## CAPZA1 F-actin-capping protein subunit alpha in Macaca mulatta [A0A1D5QXE4]

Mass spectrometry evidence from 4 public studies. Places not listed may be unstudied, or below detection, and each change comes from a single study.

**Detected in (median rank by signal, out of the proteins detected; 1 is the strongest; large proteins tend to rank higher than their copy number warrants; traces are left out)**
* seminal plasma	#770 of 1600 (1 study)
* kidney	#1700 of 5900 (1 study)
* dorsolateral prefrontal cortex	#750 of 1100 (1 study)
* entorhinal cortex	#840 of 1300 (1 study)

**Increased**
* gestation day 110 vs day 85 — albumin-depleted amniotic fluid from pregnant rhesus macaques — 1.4× (n=7)